Amuc_1039, Outer membrane autotransporter barrel domain protein in Akkermansia muciniphila [B2UQY0]

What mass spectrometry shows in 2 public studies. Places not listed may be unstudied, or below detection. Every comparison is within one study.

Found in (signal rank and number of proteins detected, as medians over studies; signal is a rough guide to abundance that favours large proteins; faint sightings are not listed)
cultured cells	#940 of 1500 (1 study)
feces (Mus musculus with Bacteroides caecimuris with Akkermansia muciniphila)	#2100 of 3900 (1 study)

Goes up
feces of gnotobiotic mice colonized with Bacteroides caecimuris | added Akkermansia muciniphila vs Bacteroides caecimuris alone, in control mice | quantified only in wild type, +Akkermansia (n=6)
feces of gnotobiotic mice colonized with Bacteroides caecimuris | added Akkermansia muciniphila vs Bacteroides caecimuris alone, in Hsp60-deleted mice | quantified only in Hsp60 deletion, +Akkermansia (n=6)